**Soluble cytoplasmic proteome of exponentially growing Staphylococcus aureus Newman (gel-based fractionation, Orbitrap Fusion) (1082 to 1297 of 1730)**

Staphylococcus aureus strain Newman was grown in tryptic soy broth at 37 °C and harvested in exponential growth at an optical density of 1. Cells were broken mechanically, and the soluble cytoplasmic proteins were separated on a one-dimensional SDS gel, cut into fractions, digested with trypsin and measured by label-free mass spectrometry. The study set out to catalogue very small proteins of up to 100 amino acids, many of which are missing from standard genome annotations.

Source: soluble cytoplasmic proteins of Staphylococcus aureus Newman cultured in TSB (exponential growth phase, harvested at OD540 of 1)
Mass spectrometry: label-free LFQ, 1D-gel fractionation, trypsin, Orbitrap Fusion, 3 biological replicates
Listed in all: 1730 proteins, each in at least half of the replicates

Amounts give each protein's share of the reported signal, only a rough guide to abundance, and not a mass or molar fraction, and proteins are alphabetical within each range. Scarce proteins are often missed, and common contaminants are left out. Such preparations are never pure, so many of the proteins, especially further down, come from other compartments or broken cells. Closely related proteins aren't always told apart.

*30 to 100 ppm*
id,name
gi|151220230,sensor kinase
gi|151220266,L-lactate permease
gi|151220371,DNA-binding response regulator AraC family protein
gi|151220414,ribokinase
gi|151220431,hypothetical protein NWMN_0219
gi|151220462,ABC transporter permease
gi|151220511,hypothetical protein NWMN_0299
gi|151220632,hypothetical protein NWMN_0420
gi|151220655,hypothetical protein NWMN_0443
gi|151220726,ribulokinase
gi|151220751,acetyl-CoA C-acetyltransferase VraB
gi|151220771,hypothetical protein NWMN_0559
gi|151220797,hypothetical protein NWMN_0585
gi|151220818,teichoic acid biosynthesis protein
gi|151220832,hypothetical protein NWMN_0620
gi|151220852,hypothetical protein NWMN_0640
gi|151220989,hypothetical protein NWMN_0777
gi|151221009,hypothetical protein NWMN_0797
gi|151221072,hypothetical protein NWMN_0860
gi|151221084,hypothetical protein NWMN_0872
gi|151221126,hypothetical protein NWMN_0914
gi|151221278,hypothetical protein NWMN_1066
gi|151221300,cell division protein MraZ
gi|151221387,hypothetical protein NWMN_1175
gi|151221394,30S ribosomal protein S15
gi|151221397,DNA translocase FtsK/SpoIIIE family protein
gi|151221481,sodium:alanine symporter family protein
gi|151221501,hypothetical protein NWMN_1289
gi|151221611,respiratory response protein SrrB
gi|151221708,nicotinate (nicotinamide) nucleotide adenylyltransferase
gi|151221722,hypothetical protein NWMN_1510
gi|151221730,hypothetical protein NWMN_1518
gi|151221733,hypothetical protein NWMN_1521
gi|151221755,Holliday junction DNA helicase RuvB
gi|151221933,hypothetical protein NWMN_1721
gi|151221978,glycosyltransferase
gi|151222032,hypothetical protein NWMN_1820
gi|151222067,hypothetical protein NWMN_1855
gi|151222081,ABC transporter ATP-binding protein
gi|151222174,ketol-acid reductoisomerase
gi|151222232,Sua5/YciO/YrdC/YwlC family protein
gi|151222291,hypothetical protein NWMN_2079
gi|151222386,molybdenum cofactor biosynthesis protein MoaC
gi|151222388,molybdopterin biosynthesis MoeB
gi|151222455,hypothetical protein NWMN_2243
gi|151222564,hypothetical protein NWMN_2352
gi|151222569,ferredoxin-dependent glutamate synthase
gi|151222576,"oligopeptide permease, peptide-binding protein"
gi|151222679,O-acetyltransferase OatA
gi|151222745,ornithine carbamoyltransferase
gi|151222753,mannose-6-phosphate isomerase
gi|151222755,N-acetylmuramoyl-L-alanine amidase

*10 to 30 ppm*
id,name
gi|151220231,hypothetical protein NWMN_0019
gi|151220241,hypothetical protein NWMN_0029
gi|151220277,siderophore biosynthesis IucC family protein
gi|151220307,capsular polysaccharide synthesis enzyme CapA
gi|151220308,capsular polysaccharide synthesis enzyme CapB
gi|151220312,capsular polysaccharide synthesis enzyme CapF
gi|151220315,capsular polysaccharide biosynthesis protein CapI
gi|151220321,capsular polysaccharide biosynthesis protein CapO
gi|151220328,hypothetical protein NWMN_0116
gi|151220333,formate dehydrogenase
gi|151220358,RGD-containing lipoprotein
gi|151220359,hypothetical protein NWMN_0147
gi|151220367,hypothetical protein NWMN_0155
gi|151220368,hypothetical protein NWMN_0156
gi|151220369,hypothetical protein NWMN_0157
gi|151220377,hypothetical protein NWMN_0165
gi|151220384,hypothetical protein NWMN_0172
gi|151220390,hypothetical protein NWMN_0178
gi|151220418,hypothetical protein NWMN_0206
gi|151220441,hypothetical protein NWMN_0229
gi|151220471,hypothetical protein NWMN_0259
gi|151220478,hypothetical protein NWMN_0266
gi|151220529,hypothetical protein NWMN_0317
gi|151220530,hypothetical protein NWMN_0318
gi|151220531,hypothetical protein NWMN_0319
gi|151220532,lipoate-protein ligase A family protein
gi|151220588,hypothetical protein NWMN_0376
gi|151220631,hypothetical protein NWMN_0419
gi|151220641,N-acetylmuramoyl-L-alanine amidase AAA precursor
gi|151220667,hypothetical protein NWMN_0455
gi|151220681,cell-division initiation protein
gi|151220683,hypothetical protein NWMN_0471
gi|151220689,dihydroneopterin aldolase
gi|151220690,2-amino-4-hydroxy-6- hydroxymethyldihydropteridine pyrophosphokinase
gi|151220692,GntR family regulatory protein
gi|151220696,transcriptional regulator CtsR
gi|151220701,hypothetical protein NWMN_0489
gi|151220703,serine acetyltransferase
gi|151220759,hypothetical protein NWMN_0547
gi|151220788,hypothetical protein NWMN_0576
gi|151220812,hypothetical protein NWMN_0600
gi|151220839,hypothetical protein NWMN_0627
gi|151220842,ABC transporter ATP-binding protein VraF
gi|151220849,hypothetical protein NWMN_0637
gi|151220859,hypothetical protein NWMN_0647
gi|151220869,oxidoreductase
gi|151220883,hypothetical protein NWMN_0671
gi|151220908,di-/tripeptide ABC transporter
gi|151220921,hypothetical protein NWMN_0709
gi|151220958,hypothetical protein NWMN_0746
gi|151220967,hypothetical protein NWMN_0755
gi|151220973,cold-shock protein CSD family protein
gi|151220980,hypothetical protein NWMN_0768
gi|151220982,hypothetical protein NWMN_0770
gi|151220984,3-dehydroquinate dehydratase
gi|151220995,CsbD-like superfamily protein
gi|151221003,hypothetical protein NWMN_0791
gi|151221005,hypothetical protein NWMN_0793
gi|151221010,hypothetical protein NWMN_0798
gi|151221019,hypothetical protein NWMN_0807
gi|151221020,hypothetical protein NWMN_0808
gi|151221070,oligopeptide transport ATP-binding protein
gi|151221071,oligopeptide ABC transporter ATP-binding protein
gi|151221091,magnesium transporter
gi|151221094,hypothetical protein NWMN_0882
gi|151221123,"1,4-dihydroxy-2-naphthoate octaprenyltransferase"
gi|151221138,autolysis and methicillin resistant-related protein FmtA
gi|151221155,hypothetical protein NWMN_0943
gi|151221204,integrase
gi|151221276,nucleoside-triphosphatase
gi|151221281,hypothetical protein NWMN_1069
gi|151221290,ornithine carbamoyltransferase
gi|151221297,hypothetical protein NWMN_1085
gi|151221317,glyoxalase
gi|151221401,hypothetical protein NWMN_1189
gi|151221412,hypothetical protein NWMN_1200
gi|151221422,hydrolase
gi|151221442,phospholipase
gi|151221446,two-component response regulator
gi|151221448,thermonuclease
gi|151221454,homoserine kinase
gi|151221456,hypothetical protein NWMN_1244
gi|151221484,oxacillin resistance-related FmtC protein
gi|151221491,anthranilate synthase component I
gi|151221526,hypothetical protein NWMN_1314
gi|151221539,two-component sensor histidine kinase
gi|151221549,dihydrofolate reductase
gi|151221576,DNA replication protein DnaD
gi|151221582,hypothetical protein NWMN_1370
gi|151221603,hypothetical protein NWMN_1391
gi|151221604,ferredoxin
gi|151221628,glyoxalase family protein
gi|151221654,hypothetical protein NWMN_1442
gi|151221664,"peptidase, rhomboid family protein"
gi|151221671,ABC transporter ATP-binding protein
gi|151221687,hypothetical protein NWMN_1475
gi|151221689,hypothetical protein NWMN_1477
gi|151221698,coproporphyrinogen III oxidase
gi|151221701,DNA polymerase III subunit delta
gi|151221705,hypothetical protein NWMN_1493
gi|151221712,HAD superfamily hydrolase
gi|151221721,hypothetical protein NWMN_1509
gi|151221746,N-acetylmuramoyl-L-alanine amidase
gi|151221757,hypothetical protein NWMN_1545
gi|151221778,glutamyl-tRNA reductase
gi|151221791,transcriptional regulator NrdR
gi|151221831,"PTS system, N-acetylglucosamine-specific IIBC component"
gi|151221852,hypothetical protein NWMN_1640
gi|151221862,hypothetical protein NWMN_1650
gi|151221873,riboflavin synthase subunit alpha
gi|151221894,transposase
gi|151221895,hypothetical protein NWMN_1683
gi|151221940,hypothetical protein NWMN_1728
gi|151221959,SpoU rRNA methylase family protein
gi|151221965,transcriptional regulator Fur family protein
gi|151221973,hypothetical protein NWMN_1761
gi|151221975,ABC transporter ATP-binding protein
gi|151222004,phage portal protein
gi|151222020,hypothetical protein NWMN_1808
gi|151222025,hypothetical protein NWMN_1813
gi|151222027,hypothetical protein NWMN_1815
gi|151222044,exonuclease
gi|151222057,hypothetical protein NWMN_1845
gi|151222061,hypothetical protein NWMN_1849
gi|151222082,GntR family regulatory protein
gi|151222088,complement inhibitor SCIN
gi|151222095,enterotoxin type A precursor
gi|151222135,hypothetical protein NWMN_1923
gi|151222145,"acetyltransferase, GNAT family protein"
gi|151222155,accessory gene regulator protein B
gi|151222169,ribosomal-protein-alanine N-acetyltransferase
gi|151222178,isopropylmalate isomerase small subunit
gi|151222179,threonine dehydratase
gi|151222204,cardiolipin synthetase
gi|151222218,F0F1 ATP synthase subunit epsilon
gi|151222225,F0F1 ATP synthase subunit A
gi|151222253,deoxyribose-phosphate aldolase
gi|151222263,lytic regulatory protein
gi|151222270,transcriptional antiterminator BglG family protein
gi|151222276,hypothetical protein NWMN_2064
gi|151222286,hypothetical protein NWMN_2074
gi|151222328,hypothetical protein NWMN_2116
gi|151222336,cobalt transporter ATP-binding subunit
gi|151222383,molybdopterin synthase large subunit
gi|151222442,peptidase M20/M25/M40 family protein
gi|151222444,urocanate hydratase
gi|151222457,3-methyladenine DNA glycosylase
gi|151222504,sensor histidine kinase
gi|151222611,"fibronectin binding protein A precursor, partial"
gi|151222614,gluconate kinase
gi|151222630,MarR family regulatory protein
gi|151222641,"L-serine dehydratase, iron-sulfur-dependent, alpha subunit"
gi|151222642,"L-serine dehydratase, iron-sulfur-dependent, beta subunit"
gi|151222669,cation-transporting ATPase E1-E2 family protein
gi|151222672,"aminotransferase, class I"
gi|151222689,transcriptional regulator TetR family protein
gi|151222696,hypothetical protein NWMN_2484
gi|151222705,hypothetical protein NWMN_2493
gi|151222739,hypothetical protein NWMN_2527
gi|151222749,immunodominant antigen B
gi|151222754,hypothetical protein NWMN_2542
gi|151222758,hypothetical protein NWMN_2546
gi|151222798,
gi|229577669,hypothetical protein NWMN_0989